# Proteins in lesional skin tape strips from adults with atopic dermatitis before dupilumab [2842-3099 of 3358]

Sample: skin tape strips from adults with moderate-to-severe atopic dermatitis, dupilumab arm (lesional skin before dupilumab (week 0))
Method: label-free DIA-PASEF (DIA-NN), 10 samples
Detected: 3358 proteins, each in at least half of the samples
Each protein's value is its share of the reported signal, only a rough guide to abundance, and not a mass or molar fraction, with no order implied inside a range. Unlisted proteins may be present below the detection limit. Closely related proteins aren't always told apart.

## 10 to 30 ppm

ABLIM2
ACOT11
ACY1
ADH7
AGO4
ANKHD1
ARHGEF12
ARL2
ARRDC1
ARRDC4
ATAD1
ATP2C2
BASP1
BCLAF1
BIN3
BPIFA1
BRCC3
CASP3
CBX3
CCAR1
CD36
CDC42BPG
CDK5RAP2
CHCHD3
CLCA4
CNN3
CNOT9
COG3
COPG2
CPOX
CRP
CUX1
DGAT2
DHRS4
DHX36
DPP9
EFEMP1
ELP5
EML1
ERAP2
ERBIN
ERC1
F13B
F9
FBXL18
FCSK
FNBP1
FOCAD
FRMD6
GALNT6
GJB2
GLIPR2
GLMN
GOLGA3
GPAT3
GSTM4
GUK1
HECTD3
HIKESHI
HLA-DQA1
IDH3G
IGLV2-18
IGLV3-21
INA
ISG20
KATNA1
KYNU
LAS1L
LBP
LSM12
LZTFL1
MAP7
MAP7D1
MCCC2
ME2
MMP12
MPDU1
MRPL12
MST1
MTMR3
N4BP1
NCK2
NDUFB5
NDUFB7
NELFB
NFKB2
NLN
NLRP2
OSBPL11
OSBPL8
OTULIN
PALLD
PCK2
PCNA
PHACTR4
PI4KB
PIGN
PIGT
PIK3C3
PIK3R4
PLCG1
PLEKHN1
PLXNB2
POSTN
PRPF40A
PRPSAP2
PSMB10
PXMP4
RAP1A
RBM25
RECQL5
RETREG3
RMC1
RNF223
RPS6KA1
RSL1D1
SERPINA7
SH3KBP1
SLC25A12
SLC2A1
SLC35A4
SLC3A2
SLC67A1
SNX27
SOD3
SRRT
STK11IP
TBC1D15
TBCD
TDP2
THUMPD3
TIMM44
TMEM214
TMEM87A
TMPRSS11F
TRIM14
TRIP10
UBAP2L
UBE2I
ULK3
USP24
VPS13A
VPS13D
WDR18
WDR47
XPO5
XRN2

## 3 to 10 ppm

ACTA2
ADD1
AFG2B
AGK
ALG3
ALG6
APOC4
ARFGEF2
ATL2
ATP11B
AUP1
BCHE
BTF3
CASP7
CDCP1
CEACAM8
CFP
COL6A3
DAGLB
DCAF7
DIPK2A
DIS3L2
EGLN1
EHHADH
EIF2D
ELMO3
EXOC6B
EXOSC4
F5
FAF1
FBXL8
FBXW11
FEN1
FGD3
FGR
FIS1
FTL
GMFG
GPX2
GTF3C5
HACL1
HDDC2
HEATR3
HNRNPA0
IGFBP3
IGHG4
IGHV6-1
INF2
INTS1
ITGA6
KIAA0930
LCAT
LRRC15
MALT1
MROH1
MTHFR
MYBBP1A
MYD88
NELFA
NISCH
NMT1
NOP2
NRAS
NUP54
OGFR
OXR1
PACSIN3
PAPOLA
PAPSS2
PDS5A
PLA2G4A
PLEKHM1
PLRG1
PNPO
PPP2R5B
PPP6R3
PPT1
PRELID3B
PRRC2C
RAPH1
RCN1
RDH16
RHOT1
RND3
RNF31
SCYL1
SEC24A
SEC62
SELENOF
SERPINA10
SETD7
SFXN1
SH2D4A
SH3PXD2B
SH3RF2
SNW1
STARD5
STK38L
TBC1D23
TBC1D5
THOC2
THOC6
TM9SF1
TMED1
USP4
VAC14
VCPIP1
VPS52
YPEL5
ZC3H11A
ZMPSTE24